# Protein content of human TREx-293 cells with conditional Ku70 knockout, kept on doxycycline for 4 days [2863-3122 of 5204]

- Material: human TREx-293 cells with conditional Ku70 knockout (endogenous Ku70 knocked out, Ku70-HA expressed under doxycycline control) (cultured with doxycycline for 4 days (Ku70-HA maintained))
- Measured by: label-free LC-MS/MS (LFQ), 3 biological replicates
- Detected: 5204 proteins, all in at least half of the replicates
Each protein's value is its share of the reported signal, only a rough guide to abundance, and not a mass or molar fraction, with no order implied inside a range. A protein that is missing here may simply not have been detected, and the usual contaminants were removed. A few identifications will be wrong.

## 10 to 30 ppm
- ACSS1, Acetyl-coenzyme A synthetase 2-like, mitochondrial
- ACTR1B, Beta-centractin
- AKT1S1, Proline-rich AKT1 substrate 1
- ALDH4A1, Delta-1-pyrroline-5-carboxylate dehydrogenase, mitochondrial
- ALG1, Chitobiosyldiphosphodolichol beta-mannosyltransferase
- AMPD2, AMP deaminase 2
- ANAPC5, Anaphase-promoting complex subunit 5
- ANK3, Ankyrin-3
- ANKRD28, Serine/threonine-protein phosphatase 6 regulatory ankyrin repeat subunit A
- ANLN, Anillin
- APIP, Methylthioribulose-1-phosphate dehydratase
- ARFGEF1, Brefeldin A-inhibited guanine nucleotide-exchange protein 1
- ARL6IP4, ADP-ribosylation factor-like protein 6-interacting protein 4
- ASCC2, Activating signal cointegrator 1 complex subunit 2
- ASH2L, Set1/Ash2 histone methyltransferase complex subunit ASH2
- ATP11C, Phospholipid-transporting ATPase IG
- AZGP1, Zinc-alpha-2-glycoprotein
- BAZ2A, Bromodomain adjacent to zinc finger domain protein 2A
- BCS1L, Mitochondrial chaperone BCS1
- BRCC3, Lys-63-specific deubiquitinase BRCC36
- BRD8, Bromodomain-containing protein 8
- C5orf22, UPF0489 protein C5orf22
- CCDC137, Coiled-coil domain-containing protein 137
- CCDC25, Coiled-coil domain-containing protein 25
- CCS, Copper chaperone for superoxide dismutase
- CDC45, Cell division control protein 45 homolog
- CDCA8, Borealin
- CDK7, Cyclin-dependent kinase 7
- CDKAL1, Threonylcarbamoyladenosine tRNA methylthiotransferase
- CEP41, Centrosomal protein of 41 kDa
- CGGBP1, CGG triplet repeat-binding protein 1
- CGN, Cingulin
- CLCN7, H(+)/Cl(-) exchange transporter 7
- CNOT11, CCR4-NOT transcription complex subunit 11
- COL14A1, Collagen alpha-1(XIV) chain
- COPS7B, COP9 signalosome complex subunit 7b
- CPSF4, Cleavage and polyadenylation specificity factor subunit 4
- CREB1, Cyclic AMP-responsive element-binding protein 1
- CREG1, Protein CREG1
- CRTAP, Cartilage-associated protein
- CRYZL1, Quinone oxidoreductase-like protein 1
- CTSZ, Cathepsin Z
- CXADR, Coxsackievirus and adenovirus receptor
- CYFIP2, Cytoplasmic FMR1-interacting protein 2
- DCPS, m7GpppX diphosphatase
- DDX51, ATP-dependent RNA helicase DDX51
- DLGAP5, Disks large-associated protein 5
- DNAJB6, DnaJ homolog subfamily B member 6
- DNAJC13, DnaJ homolog subfamily C member 13
- DNAJC21, DnaJ homolog subfamily C member 21
- DNPEP, Aspartyl aminopeptidase
- DPCD, Protein DPCD
- DPF2, Zinc finger protein ubi-d4
- DPH2, 2-(3-amino-3-carboxypropyl)histidine synthase subunit 2
- DR1, Protein Dr1
- ECD, Protein ecdysoneless homolog
- ELOVL5, Very long chain fatty acid elongase 5
- ELP2, Elongator complex protein 2
- EMC4, ER membrane protein complex subunit 4
- ERC1, ELKS/Rab6-interacting/CAST family member 1
- ERGIC2, Endoplasmic reticulum-Golgi intermediate compartment protein 2
- ETFDH, Electron transfer flavoprotein-ubiquinone oxidoreductase, mitochondrial
- EXOC1, Exocyst complex component 1
- EXOC5, Exocyst complex component 5
- FAH, Fumarylacetoacetase
- FAM111B, Serine protease FAM111B
- FAR1, Fatty acyl-CoA reductase 1
- FARP1, FERM, ARHGEF and pleckstrin domain-containing protein 1
- FIS1, Mitochondrial fission 1 protein
- GADD45GIP1, Large ribosomal subunit protein mL64
- GBA1, Lysosomal acid glucosylceramidase
- GEMIN6, Gem-associated protein 6
- GGA2, ADP-ribosylation factor-binding protein GGA2
- GMPPB, Mannose-1-phosphate guanylyltransferase catalytic subunit beta
- GOLPH3, Golgi phosphoprotein 3
- GPN1, GPN-loop GTPase 1
- GSK3B, Glycogen synthase kinase-3 beta
- HAX1, HCLS1-associated protein X-1
- HEXIM1, Protein HEXIM1
- HIKESHI, Protein Hikeshi
- HLA-G, HLA class I histocompatibility antigen, alpha chain G
- HMG20A, High mobility group protein 20A
- HMGN1, Non-histone chromosomal protein HMG-14
- HMGN5, High mobility group nucleosome-binding domain-containing protein 5
- HMMR, Hyaluronan mediated motility receptor
- HOOK1, Protein Hook homolog 1
- HYDIN, Hydrocephalus-inducing protein homolog
- IER3IP1, Immediate early response 3-interacting protein 1
- IFIT5, Interferon-induced protein with tetratricopeptide repeats 5
- ILK, Scaffold protein ILK
- ILVBL, 2-hydroxyacyl-CoA lyase 2
- IQGAP3, Ras GTPase-activating-like protein IQGAP3
- ITPK1, Inositol-tetrakisphosphate 1-kinase
- KATNB1, Katanin p80 WD40 repeat-containing subunit B1
- KCTD5, BTB/POZ domain-containing protein KCTD5
- KIF14, Kinesin-like protein KIF14
- KIF2C, Kinesin-like protein KIF2C
- KIF5C, Kinesin heavy chain isoform 5C
- LANCL2, LanC-like protein 2
- LCLAT1, Lysocardiolipin acyltransferase 1
- LGALS3, Galectin-3
- LPCAT1, Lysophosphatidylcholine acyltransferase 1
- LSM6, U6 snRNA-associated Sm-like protein LSm6
- LUC7L, Putative RNA-binding protein Luc7-like 1
- LYRM2, LYR motif-containing protein 2
- MAGT1, Dolichyl-diphosphooligosaccharide--protein glycosyltransferase subunit MAGT1
- MAIP1, m-AAA protease-interacting protein 1, mitochondrial
- MAN2A1, Alpha-mannosidase 2
- MAP7, Ensconsin
- MARK2, Serine/threonine-protein kinase MARK2
- MED1, Mediator of RNA polymerase II transcription subunit 1
- MFF, Mitochondrial fission factor
- MIA2, Melanoma inhibitory activity protein 2
- MID1, E3 ubiquitin-protein ligase Midline-1
- MIPEP, Mitochondrial intermediate peptidase
- MOB1A, MOB kinase activator 1A
- MRPL16, Large ribosomal subunit protein uL16m
- MRPL27, Large ribosomal subunit protein bL27m
- MRPL42, Large ribosomal subunit protein mL42
- MRPL47, Large ribosomal subunit protein uL29m
- MRPS10, Small ribosomal subunit protein uS10m
- MRPS15, Small ribosomal subunit protein uS15m
- MRPS16, Small ribosomal subunit protein bS16m
- MRPS30, Large ribosomal subunit protein mL65
- MRRF, Ribosome-recycling factor, mitochondrial
- MT-ND1, NADH-ubiquinone oxidoreductase chain 1
- MTARC1, Mitochondrial amidoxime-reducing component 1
- MTPN, Myotrophin
- MZT2B, Mitotic-spindle organizing protein 2B
- NAPG, Gamma-soluble NSF attachment protein
- NCAPD3, Condensin-2 complex subunit D3
- NECAP2, Adaptin ear-binding coat-associated protein 2
- NENF, Neudesin
- NIBAN2, Protein Niban 2
- NME4, Nucleoside diphosphate kinase, mitochondrial
- NOP53, Ribosome biogenesis protein NOP53
- NPC2, NPC intracellular cholesterol transporter 2
- NRF1, Nuclear respiratory factor 1
- NT5C3B, 7-methylguanosine phosphate-specific 5'-nucleotidase
- NUCB2, Nucleobindin-2
- NUDCD2, NudC domain-containing protein 2
- OGFR, Opioid growth factor receptor
- ORMDL1/ORMDL2, ORM1-like protein 1
- OVCA2, Esterase OVCA2
- OXA1L, Mitochondrial inner membrane protein OXA1L
- P4HA2, Prolyl 4-hydroxylase subunit alpha-2
- PANK4, 4'-phosphopantetheine phosphatase
- PARD3, Partitioning defective 3 homolog
- PARG, Poly(ADP-ribose) glycohydrolase
- PCYT1A, Choline-phosphate cytidylyltransferase A
- PDRG1, p53 and DNA damage-regulated protein 1
- PEG10, Retrotransposon-derived protein PEG10
- PHAX, Phosphorylated adapter RNA export protein
- PHF10, PHD finger protein 10
- PHF8, Histone lysine demethylase PHF8
- PI4KB, Phosphatidylinositol 4-kinase beta
- PIGT, GPI-anchor transamidase component PIGT
- PLBD2, Putative phospholipase B-like 2
- POLE3, DNA polymerase epsilon subunit 3
- POLR1B, DNA-directed RNA polymerase I subunit RPA2
- POLR3A, DNA-directed RNA polymerase III subunit RPC1
- POLR3F, DNA-directed RNA polymerase III subunit RPC6
- POMK, Protein O-mannose kinase
- PPHLN1, Periphilin-1
- PPP1R9B, Neurabin-2
- PPP2R5A, Serine/threonine-protein phosphatase 2A 56 kDa regulatory subunit alpha isoform
- PRKAB1, 5'-AMP-activated protein kinase subunit beta-1
- PRPF38B, Pre-mRNA-splicing factor 38B
- PRRC2B, Protein PRRC2B
- PSME3IP1, PSME3-interacting protein
- PTBP2, Polypyrimidine tract-binding protein 2
- PTBP3, Polypyrimidine tract-binding protein 3
- PTGES2, Prostaglandin E synthase 2
- PTGFRN, Prostaglandin F2 receptor negative regulator
- PYCR1, Pyrroline-5-carboxylate reductase 1, mitochondrial
- QDPR, Dihydropteridine reductase
- QNG1, Queuosine 5'-phosphate N-glycosylase/hydrolase
- QTRT1, Queuine tRNA-ribosyltransferase catalytic subunit 1
- QTRT2, Queuine tRNA-ribosyltransferase accessory subunit 2
- RAB5A, Ras-related protein Rab-5A
- RALGAPB, Ral GTPase-activating protein subunit beta
- RAP2C, Ras-related protein Rap-2c
- RB1, Retinoblastoma-associated protein
- RBM19, Probable RNA-binding protein 19
- RDH14, Retinol dehydrogenase 14
- RELA, Transcription factor p65
- RELCH, RAB11-binding protein RELCH
- RINT1, RAD50-interacting protein 1
- ROMO1, Reactive oxygen species modulator 1
- RPAP1, RNA polymerase II-associated protein 1
- RPUSD2, Pseudouridylate synthase RPUSD2
- RRAGC/RRAGD, Ras-related GTP-binding protein C
- RSF1, Remodeling and spacing factor 1
- RYR1, Ryanodine receptor 1
- SCD, Stearoyl-CoA desaturase
- SDF2, Stromal cell-derived factor 2
- SEC61B, Protein transport protein Sec61 subunit beta
- SF3B5, Splicing factor 3B subunit 5
- SFXN4, Sideroflexin-4
- SHPK, Sedoheptulokinase
- SIPA1L3, Signal-induced proliferation-associated 1-like protein 3
- SKP1, S-phase kinase-associated protein 1
- SLC25A15, Mitochondrial ornithine transporter 1
- SLC27A4, Long-chain fatty acid transport protein 4
- SLC38A2, Sodium-coupled neutral amino acid symporter 2
- SLC4A1AP, Kanadaptin
- SLC6A15, Sodium-dependent neutral amino acid transporter B(0)AT2
- SMYD5, Protein-lysine N-trimethyltransferase SMYD5
- SNAPIN, SNARE-associated protein Snapin
- SNTB2, Beta-2-syntrophin
- SPDL1, Protein Spindly
- SPTLC2, Serine palmitoyltransferase 2
- SREK1, Splicing regulatory glutamine/lysine-rich protein 1
- SSU72, RNA polymerase II subunit A C-terminal domain phosphatase SSU72
- STAT5B, Signal transducer and activator of transcription 5B
- STRN4, Striatin-4
- STXBP1, Syntaxin-binding protein 1
- SURF6, Surfeit locus protein 6
- TAB1, TGF-beta-activated kinase 1 and MAP3K7-binding protein 1
- TACC1, Transforming acidic coiled-coil-containing protein 1
- TAMM41, Phosphatidate cytidylyltransferase, mitochondrial
- TAOK1, Serine/threonine-protein kinase TAO1
- TBCC, Tubulin-specific chaperone C
- TBK1, Serine/threonine-protein kinase TBK1
- TFCP2, Alpha-globin transcription factor CP2
- THOC5, THO complex subunit 5
- TIA1, Cytotoxic granule associated RNA binding protein TIA1
- TIMM17A, Mitochondrial import inner membrane translocase subunit Tim17-A
- TIMM17B, Mitochondrial import inner membrane translocase subunit Tim17-B
- TMEM205, Transmembrane protein 205
- TMEM256, Transmembrane protein 256
- TMEM38B, Trimeric intracellular cation channel type B
- TMEM65, Transmembrane protein 65
- TMUB1, Transmembrane and ubiquitin-like domain-containing protein 1
- TOE1, Target of EGR1 protein 1
- TOR1AIP2, Torsin-1A-interacting protein 2
- TOX4, TOX high mobility group box family member 4
- TP53BP2, Apoptosis-stimulating of p53 protein 2
- TPP1, Tripeptidyl-peptidase 1
- TRAM1, Translocating chain-associated membrane protein 1
- TRAPPC5, Trafficking protein particle complex subunit 5
- TRIM24, Transcription intermediary factor 1-alpha
- TRIM26, Tripartite motif-containing protein 26
- TTC19, Tetratricopeptide repeat protein 19, mitochondrial
- TUBB4A, Tubulin beta-4A chain
- UBE2G1, Ubiquitin-conjugating enzyme E2 G1
- UEVLD, Ubiquitin-conjugating enzyme E2 variant 3
- UGT8, 2-hydroxyacylsphingosine 1-beta-galactosyltransferase
- UPF3B, Regulator of nonsense transcripts 3B
- USP47, Ubiquitin carboxyl-terminal hydrolase 47
- VMP1, Vacuole membrane protein 1
- VPS13C, Intermembrane lipid transfer protein VPS13C
- VPS33B, Vacuolar protein sorting-associated protein 33B
- VPS50, Syndetin
- VPS52, Vacuolar protein sorting-associated protein 52 homolog
- WAC, WW domain-containing adapter protein with coiled-coil
- WDR62, WD repeat-containing protein 62
- YRDC, Threonylcarbamoyl-AMP synthase
- YY1, Transcriptional repressor protein YY1
- ZC3H7A, Zinc finger CCCH domain-containing protein 7A